## Bacteroides thetaiotaomicron pgk, Phosphoglycerate kinase

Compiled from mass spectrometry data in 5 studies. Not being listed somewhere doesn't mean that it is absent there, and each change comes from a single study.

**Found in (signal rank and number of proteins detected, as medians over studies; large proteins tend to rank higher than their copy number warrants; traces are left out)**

cultured cells (Bacteroides thetaiotaomicron with Agathobacter rectalis); no. 18 of 2000 (1 study)
cultured cells; no. 26 of 1900 (4 studies, 17 to 33)

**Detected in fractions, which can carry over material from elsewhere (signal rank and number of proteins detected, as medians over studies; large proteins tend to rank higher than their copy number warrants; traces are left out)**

cultured cells, membranes; no. 350 of 3200 (1 study)

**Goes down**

Bacteroides thetaiotaomicron VPI-5482 cultures in minimal medium; egg-white protein vs glucose as sole carbon source: 1.5x (n=3)
Bacteroides thetaiotaomicron VPI-5482 cultures in minimal medium; mucin vs glucose as sole carbon source: 1.6x (n=3)
Bacteroides thetaiotaomicron VPI-5482 cultures in minimal medium; soy protein vs glucose as sole carbon source: 1.6x (n=3)